# PC 16:1_18:2

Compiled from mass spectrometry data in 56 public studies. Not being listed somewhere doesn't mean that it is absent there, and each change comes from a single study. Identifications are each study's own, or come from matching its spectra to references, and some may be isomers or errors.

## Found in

• liver (Mus musculus)  6 studies
• blood plasma (Homo sapiens)  5 studies
• blood plasma (Mus musculus)  5 studies
• heart (Mus musculus)  4 studies
• MIA PaCa-2 cells (Homo sapiens)  3 studies
• PANC-1 cells (Homo sapiens)  2 studies
• Hep3B cells (Homo sapiens)  2 studies
• ear skin (Mus musculus)  2 studies
• blood serum (Mus musculus)  2 studies
• CD8+ T cells (Mus musculus)  2 studies
• 1771 cells (Canis lupus familiaris)  1 study
• Abram cells (Canis lupus familiaris)  1 study
• Angus cells (Canis lupus familiaris)  1 study
• Bliley cells (Canis lupus familiaris)  1 study
• C2 cells (Canis lupus familiaris)  1 study
• CML10C2 cells (Canis lupus familiaris)  1 study
• CML6M cells (Canis lupus familiaris)  1 study
• CMT12 cells (Canis lupus familiaris)  1 study
• CMT27 cells (Canis lupus familiaris)  1 study
• CTAC cells (Canis lupus familiaris)  1 study
• Cindy-HSA cells (Canis lupus familiaris)  1 study
• D17 cells (Canis lupus familiaris)  1 study
• DH82 cells (Canis lupus familiaris)  1 study
• Den-HSA cells (Canis lupus familiaris)  1 study
• Gracie cells (Canis lupus familiaris)  1 study
• HMPOS cells (Canis lupus familiaris)  1 study
• Jones cells (Canis lupus familiaris)  1 study
• Kinsey cells (Canis lupus familiaris)  1 study
• McKinley cells (Canis lupus familiaris)  1 study
• Moresco cells (Canis lupus familiaris)  1 study
• Nike cells (Canis lupus familiaris)  1 study
• OS24 cells (Canis lupus familiaris)  1 study
• OSA8 cells (Canis lupus familiaris)  1 study
• PARKS cells (Canis lupus familiaris)  1 study
• SB cells (Canis lupus familiaris)  1 study
• STSA-1 cells (Canis lupus familiaris)  1 study
• Tyler1 cells (Canis lupus familiaris)  1 study
• Tyler2 cells (Canis lupus familiaris)  1 study
• Yamane cells (Canis lupus familiaris)  1 study
• skeletal muscle (Danio rerio)  1 study
• HEK293 cells (Homo sapiens)  1 study
• blood serum (Homo sapiens)  1 study
• tongue (Homo sapiens)  1 study
• dedifferentiated liposarcoma cells (Homo sapiens)  1 study
• subcutaneous adipose tissue (Homo sapiens)  1 study
• visceral adipose tissue (Homo sapiens)  1 study
• bone (Homo sapiens)  1 study
• A375 cells (Homo sapiens)  1 study
• A549 cells (Homo sapiens)  1 study
• A549 cells (Homo sapiens with Rickettsia parkeri)  1 study
• HCT116 spheroids (Homo sapiens)  1 study
• HT-29 spheroids (Homo sapiens)  1 study
• aortic valve (Homo sapiens)  1 study
• U2OS cells (Homo sapiens)  1 study
• RCC4 cells (Homo sapiens)  1 study
• HT-1080 cells (Homo sapiens)  1 study
• C2C12 cells (Mus musculus)  1 study
• adrenal gland (Mus musculus)  1 study
• brown adipose tissue (Mus musculus)  1 study
• eye (Mus musculus)  1 study
• kidney (Mus musculus)  1 study
• skeletal muscle (Mus musculus)  1 study
• small intestine (Mus musculus)  1 study
• testis (Mus musculus)  1 study
• white adipose tissue (Mus musculus)  1 study
• cecal contents (Mus musculus)  1 study
• cecal contents (Mus musculus with Clostridioides difficile)  1 study
• embryonic fibroblasts (Mus musculus)  1 study
• adipose tissue (Mus musculus)  1 study
• inguinal adipose tissue (Mus musculus)  1 study
• perigonadal adipose tissue (Mus musculus)  1 study
• bone marrow myeloid cells (Mus musculus)  1 study
• heart ventricle (Mus musculus)  1 study
• liver tumor (Mus musculus)  1 study
• bone marrow-derived macrophages (Mus musculus)  1 study
• cultured cells (Mycoplasma mycoides)  1 study
• blood plasma (Rattus norvegicus)  1 study
• gastrocnemius muscle (Rattus norvegicus)  1 study
• kidney (Rattus norvegicus)  1 study
• lung (Rattus norvegicus)  1 study
• liver (Rattus norvegicus)  1 study
• brown adipose tissue (Rattus norvegicus)  1 study
• optic tectum (Xenopus laevis)  1 study

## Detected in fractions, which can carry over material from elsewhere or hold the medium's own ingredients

• frontal cortex, extracellular vesicles (Homo sapiens)  1 study
• heart, mitochondria (Mus musculus)  1 study
• skeletal muscle, mitochondria (Mus musculus)  1 study
• blood plasma, lipoprotein fractions (Mus musculus)  1 study
• kidney cortex, mitochondria (Rattus norvegicus)  1 study

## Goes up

• vemurafenib-resistant vs parental [human A375 melanoma cells]: 2.1x (n=4)
• fibrotic vs mildly diseased section [tricuspid aortic valve tissue from female patients with fibro-calcific aortic valve disease]: 1.7x (n=6)
• deoxycholic acid in drinking water vs plain water, both on chow diet [serum of adult male C57BL/6 mice]: 1.5x (n=11)
• LPS plus IFNγ vs untreated [bone marrow-derived macrophages from mice]: 18x (n=4)
• Fads2 knockout vs wild type [brown adipose tissue of 8-10 week old male C57BL/6J mice]: 2x (n=3)
• Fads2 knockout vs wild type [ear skin of 8-10 week old male C57BL/6J mice]: 1.7x (n=3)
• Fads2 knockout vs wild type [eye of 8-10 week old male C57BL/6J mice]: 2.1x (n=3)
• cerulenin (IC50, 48 h) vs control [human HCT 116 colorectal cancer spheroids]: 2.2x (n=5)
• transverse aortic constriction vs sham, in Pla2g6 wild-type mice [hearts of adult male C57BL/6J mice]: 1.8x (n=4)
• VLCAD knockout vs wild type, both on high-fat diet and fasted [hearts of seven-month-old male mice on a high-fat diet, fasted 24 h]: 1.6x (n=10)
• dilated cardiomyopathy vs non-transgenic, both on standard chow [ventricles of 26-week-old male mice]: 1.5x (n=7)
• gemcitabine-resistant vs control [human Panc1 pancreatic ductal adenocarcinoma cells]: 2.3x (n=3)
• Fads2 knockout vs wild type [skeletal muscle of 8-10 week old male C57BL/6J mice]: 3.1x (n=3)
• Fads2 knockout vs wild type [testis of 8-10 week old male C57BL/6J mice]: 3.3x (n=3)

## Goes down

• alkylglycerol diet vs standard chow, in non-transgenic mice [blood plasma of 26-week-old female mice]: 1.7x (n=11)
• alkylglycerol diet vs standard chow, in dilated cardiomyopathy [blood plasma of 26-week-old male mice]: 1.6x (n=8)
• streptozotocin-induced diabetes (16 weeks) vs non-diabetic vehicle [blood plasma of adult male FVB/NJ mice]: 2.8x (n=6)
• diabetic kidney disease vs healthy control [blood plasma of adult human donors]: 1.6x (n=15)
• phosphoethanolamine (1 day) vs control medium [activated OT-I CD8+ T cells from mice expanded in culture]: 2x (n=5)
• phosphoethanolamine (3 days) vs control medium [activated OT-I CD8+ T cells from mice expanded in culture]: 2.5x (n=5)
• phosphoethanolamine (5 days) vs control medium [activated OT-I CD8+ T cells from mice expanded in culture]: 3.4x (n=5)
• G6pd knockout vs G6pd control [activated splenic naive CD8+ T cells from male C57BL/6J mice, cultured with anti-CD3, anti-CD28 and IL-2 for 24 h]: 5.2x (n=3)
• oleic acid (24 h) vs basal medium, in wild-type PNPLA3 cells [human Hep3B cells expressing wild-type PNPLA3]: 1.6x (n=12)
• oleic acid (24 h) vs basal medium, in PNPLA3(I148M) cells [human Hep3B cells expressing PNPLA3(I148M)]: 1.6x (n=12)

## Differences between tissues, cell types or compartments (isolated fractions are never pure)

• visceral vs subcutaneous adipose tissue, obese [Homo sapiens]: 1.8x higher (n=6)